## Rabac1 (Prenylated Rab acceptor protein 1) in Mus musculus

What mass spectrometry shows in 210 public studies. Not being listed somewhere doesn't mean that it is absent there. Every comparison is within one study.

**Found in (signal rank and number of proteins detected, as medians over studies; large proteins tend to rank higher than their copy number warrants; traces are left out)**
* intestinal epithelial cells	#860 of 7300 (1 study)
* proximal colon	#820 of 5900 (1 study)
* distal colon	#1000 of 6000 (1 study)
* pancreas	#1300 of 7400 (2 studies, 1000 to 1500)
* intestinal crypts	#920 of 3800 (2 studies, 300 to 1500)
* prostate	#950 of 3100 (2 studies, 860 to 1000)
* mast cells	#1500 of 6600 (1 study)
* ileum	#1400 of 6100 (1 study)
* kidney tubules	#1500 of 6100 (2 studies)
* nucleus pulposus	#1300 of 4300 (1 study)
* spinal cord stem cell cultures	#1800 of 7700 (1 study)
* late 1-cell embryo	#1500 of 5200 (2 studies, 1400 to 1600)
* colon epithelial cells	#1400 of 4700 (3 studies, 1400 to 3500)
* cancer-associated fibroblasts	#1600 of 5500 (1 study)
* MII oocytes	#1600 of 5200 (2 studies, 1400 to 1700)
* peritoneal macrophages	#1900 of 6800 (1 study)
* RAW264.7 cells	#1800 of 6200 (1 study)
* late 2-cell embryo	#1700 of 5200 (2 studies, 1600 to 1800)
* pancreatic cancer organoids	#1700 of 5100 (1 study)
* cultured microglia	#2000 of 7000 (1 study)
* Paneth cells (Mus musculus with Salmonella enterica)	#1600 of 4600 (1 study)
* Hepa 1-6 cells	#1900 of 6100 (2 studies, 800 to 3000)
* Neuro-2a cells	#1100 of 1900 (1 study)
* J774A.1 cells	#1900 of 5900 (1 study)
* oocytes	#1500 of 3700 (3 studies, 1500 to 1800)
* pancreatic islets	#2300 of 8400 (3 studies, 2100 to 4100)
* abscess interface (Mus musculus with Staphylococcus aureus)	#1200 of 2200 (1 study)
* Paneth cells	#1800 of 4600 (1 study)
* visceral adipose tissue	#2500 of 8700 (1 study)
* subcutaneous adipose tissue	#2500 of 8700 (1 study)
* small intestine epithelium	#1900 of 4900 (1 study)
* induced regulatory T cells	#1700 of 3800 (1 study)
* immortalized bone marrow-derived macrophages	#1600 of 3500 (3 studies, 1500 to 2300)
* colon	#2100 of 5500 (6 studies, 1200 to 3700)
* hematopoietic progenitor cells	#2300 of 6600 (1 study)
* C2C12 myotubes	#1800 of 3800 (3 studies, 850 to 2600)
* liver-recruited macrophages	#2000 of 4600 (1 study)
* large intestine	#2500 of 7300 (1 study)
* splenic red pulp macrophages	#2400 of 6400 (1 study)
* BMA3.1A7 cells	#2300 of 5500 (1 study)
* stomach	#2700 of 7700 (3 studies, 1800 to 3500)
* primary neurons	#3100 of 9200 (1 study)
* dorsal root ganglion	#2900 of 7900 (3 studies, 2400 to 3400)
* glomerulus	#2800 of 7400 (2 studies, 1300 to 4200)
* gastric epithelial cells	#2100 of 4400 (1 study)
* microglia	#2700 of 7000 (5 studies, 1700 to 4800)
* right atrium	#2500 of 5500 (2 studies, 1700 to 3200)
* left atrium	#2400 of 5300 (2 studies, 1700 to 3100)
* GT1-7 cells	#2200 of 4200 (1 study)
* MIN6 cells	#3100 of 8300 (1 study)
* hepatoma cells	#3200 of 8600 (1 study)
* CGR8 cells	#2600 of 6000 (1 study)
* intestine	#3100 of 7600 (3 studies, 2500 to 3400)
* sperm	#2400 of 4600 (2 studies, 1900 to 2900)
* colon epithelium (Mus musculus with Citrobacter rodentium)	#2900 of 6300 (1 study)
* heart left ventricle	#2600 of 5100 (1 study)
* embryonic stem cells	#3000 of 6400 (8 studies, middle half 2800 to 4300)
* lung tumor	#2800 of 5500 (1 study)
* kidney glomerulus	#3500 of 8800 (1 study)
* bone marrow-derived macrophages	#2900 of 5700 (6 studies, 1300 to 4800)
* ovary	#3200 of 6900 (2 studies, 2300 to 4000)
* kidney	#3400 of 7700 (6 studies, 2400 to 6700)
* gonadal white adipocytes	#3400 of 7600 (1 study)
* sublingual gland	#2400 of 3900 (1 study)
* liver sinusoidal endothelial cells	#3100 of 6500 (1 study)
* testis	#3600 of 8400 (5 studies, 3000 to 4800)
* nucleus accumbens	#2900 of 5400 (1 study)
* heart	#2600 of 4400 (3 studies, 2300 to 3700)
* olfactory bulb	#2400 of 3600 (1 study)
* brown adipose tissue	#3100 of 6000 (4 studies, 2500 to 4000)
* small intestine	#3300 of 6900 (1 study)
* T cells	#3500 of 7400 (1 study)
* liver	#3200 of 6100 (24 studies, middle half 3000 to 4000)
* spinal cord macrophages	#3700 of 8400 (1 study)
* thoracic aorta	#3700 of 7900 (1 study)
* fibroblasts	#3700 of 7900 (1 study)
* CD8+ T cells	#3400 of 6700 (4 studies, 2500 to 4600)
* embryonic fibroblasts	#3500 of 6800 (13 studies, middle half 3100 to 4200)
* cortical neurons	#3200 of 5800 (2 studies, 3100 to 3300)
* activated CD4+ T cells	#2900 of 4600 (2 studies, 2900 to 3000)
* brain	#3800 of 7500 (7 studies, 2600 to 6500)
* hypothalamus	#3600 of 6700 (2 studies, 2600 to 4600)
* bone marrow	#3800 of 7600 (2 studies, 2600 to 5000)
* lung	#4000 of 8400 (5 studies, 3000 to 5000)
* brain endothelial cells	#2900 of 4300 (1 study)
* skeletal muscle	#3600 of 6500 (3 studies, 2400 to 5100)
* cardiomyocytes	#3400 of 5800 (2 studies, 2900 to 3900)
* adipose tissue	#3600 of 6500 (1 study)
* spleen	#3900 of 7500 (3 studies, 3700 to 4600)
* hepatocytes	#3800 of 7100 (2 studies, 2700 to 4900)
* prefrontal cortex	#3600 of 6400 (1 study)
* retina	#3500 of 5900 (2 studies, 2800 to 4200)
* left ventricle	#3200 of 5000 (2 studies, 2700 to 3700)
* calvarial osteoblasts	#3200 of 4800 (1 study)
* lung fibroblasts	#4000 of 7100 (1 study)
* subcutaneous white adipose tissue	#4000 of 6900 (2 studies, 3700 to 4300)
* BV-2 cells	#3800 of 6200 (3 studies, 1800 to 4100)
* pancreatic cancer cells	#4100 of 7100 (1 study)
* B16-F10 cells	#4300 of 7400 (1 study)
* IMG microglial cells	#4400 of 7700 (2 studies, 3300 to 5600)
* cortex	#4200 of 6700 (1 study)
* round spermatids	#4000 of 6100 (2 studies, 3400 to 4600)
* E0771 cells	#4000 of 6000 (1 study)
* gonadal adipose tissue	#4100 of 6400 (1 study)
* hippocampus	#4300 of 7000 (4 studies, 4300 to 4600)
* cytotoxic T cells	#4200 of 6300 (2 studies, 4000 to 4400)
* thymus	#4800 of 7900 (2 studies, 4500 to 5100)
* spermatocytes	#4500 of 7000 (1 study)
* CD4+ T cells	#4600 of 7100 (4 studies, 3000 to 5200)
* anterior presomitic mesoderm	#4900 of 7800 (1 study)
* somites	#5000 of 7800 (1 study)
* spermatogonia	#4900 of 7300 (1 study)
* cerebral cortex	#5100 of 7700 (2 studies, 4500 to 5700)
* thalamus	#5600 of 8800 (1 study)

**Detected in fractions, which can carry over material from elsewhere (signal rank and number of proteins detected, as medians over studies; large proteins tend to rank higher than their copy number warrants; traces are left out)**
* GT1-7 cells, mitochondria	#710 of 3400 (1 study)
* small intestinal epithelial cells, membranes	#1400 of 6400 (1 study)
* bone marrow, membranes	#1900 of 8900 (1 study)

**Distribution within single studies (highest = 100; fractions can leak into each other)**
* right atrium 100, left atrium 98, left ventricle 46, right ventricle 28
* late 2-cell embryo 100, late 1-cell embryo 100, MII oocytes 96, 4-cell embryo 93, down to blastocyst 47
* spleen 100, large intestine 93, bone marrow 82, gonadal adipose tissue 66, down to brain 29
* dorsal root ganglion 100, paw skin 57, dorsal spinal cord 36

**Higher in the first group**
* anti-CD40 (40 h) vs naive [B cells purified from lymph nodes of adult C57BL/6 mice]: 1.7x (n=3)
* GATA-2 -77 enhancer mutant vs wild type [FACS-sorted blood progenitor cells from mice]: quantified only in -77 mutant (n=3)
* CD3/CD28 activation for 48 h vs non-stimulated, empty vector [primary CD4+ T cells from mice transduced with an empty vector]: 1.6x (n=4)
* wild-type C. rodentium-attached cells (6 dpi) vs uninfected [EpCAM+ colonic epithelial cells sorted from distal colon of C57BL/6 mice]: 1.5x (n=3)
* CRM12 C. rodentium-attached cells (6 dpi) vs uninfected [EpCAM+ colonic epithelial cells sorted from distal colon of C57BL/6 mice]: 1.5x (n=3)
* Rbm20 P635L knock-in vs wild type [NP-40 soluble fraction of left ventricles of 14-17 week old mice]: 1.3x (n=6)
* Rbm20 R636Q knock-in vs wild type [NP-40 soluble fraction of left ventricles of 14-17 week old mice]: 1.5x (n=6)
* 6-AN/Cys@ZIF-8 (24 h) vs untreated [mouse Hepa1-6 hepatoma cells]: 1.6x (n=4)
* high-fat diet-induced obesity vs chow-fed control [inguinal white adipose tissue of adult male C57BL/6J mice]: 1.6x (n=5)
* sepsis-associated acute kidney injury vs sepsis without kidney injury, both 24 h after LPS [kidney of adult male C57BL/6 mice]: 2.1x (n=6)
* hepatocyte-specific Atg7 knockout vs control [cytoplasmic fraction of livers from 3-month-old C57BL/6 mice]: 2x
* hepatocyte Atg7 knockout with p62 S351A vs control [cytoplasmic fraction of livers from 3-month-old C57BL/6 mice]: 2.1x
* hepatocyte Atg7 knockout with p62 T352A vs control [cytoplasmic fraction of livers from 3-month-old C57BL/6 mice]: 2.2x
* low arginine vs normal arginine medium, both with GCN2iB [mouse MBEC4 brain microvascular endothelial cells]: 1.6x (n=3)
* tirapazamine-resistant subline (kept in 5 µM tirapazamine) vs parental line [mouse MH22a hepatoma cells]: 1.4x (n=3)
* APP NL-G-F knock-in vs wild type, 12 months old [CD11b-positive microglia isolated from cerebrum of mice]: 2.6x (n=3)
* postnatal day 5 vs day 2 [oocytes isolated from mouse ovaries]: 2x (n=6)
* Psmb7 knockout vs ROSA control knockout, both stimulated with LPS [RAW264.7-Dox-Cas9 mouse macrophage cells with Cas9 induced by doxycycline]: 1.6x (n=3)
* Pkp2 conditional knockout vs control [right ventricle of mice]: 1.5x (n=5)
* zygotene vs leptotene spermatocytes [sorted male germ cells from mouse testis]: 2x (n=3)
* fluvastatin pre-treatment vs none, both LPS + IL-4 in cholesterol-free medium [splenic B cells from adult C57BL/6J mice]: 3x (n=4)

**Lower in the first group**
* 8-cell embryo vs 4-cell embryo [mouse oocytes and preimplantation embryos]: 1.6x (n=3)
* anti-IgM + IL-4 (40 h) vs naive [B cells purified from lymph nodes of adult C57BL/6 mice]: 1.5x (n=3)
* anti-CD3 restimulation (4.5 h) vs IL-2 maintained unstimulated, both untreated [mouse cytotoxic T lymphocytes (CD8+ effector T cells) expanded in culture]: 1.6x (n=4)
* day 3 vs day 0 of reprogramming, wild-type [mouse embryonic fibroblasts and early iPSC colonies during reprogramming with Yamanaka factors]: 1.6x (n=3)
* 48 h of epiblast-like cell induction vs untreated [mouse embryonic stem cells (E14TG2a) differentiated towards epiblast-like cells]: 1.5x (n=4)
* LPS (24 h) vs untreated, in wild type cells [immortalized adult-derived mouse microglial (IMG) cells]: 1.6x (n=3)
* LPS (24 h) vs untreated, in Kdm5b knockout cells [immortalized adult-derived mouse microglial (IMG) cells]: 1.6x (n=3)

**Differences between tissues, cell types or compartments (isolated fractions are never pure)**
* secretory progenitors and deep crypt secretory cells vs stem cells [Mus musculus]: 2.8x higher (n=3)
* distal vs proximal colon epithelium [Mus musculus]: quantified only in proximal colon (n=4)
* dorsal spinal cord vs dorsal root ganglia [Mus musculus]: 2.7x lower (n=6)
* left atrium vs left ventricle [heart tissue of mice]: 2.1x higher (n=3)
* right atrium vs right ventricle [heart tissue of mice]: 3.4x higher (n=3)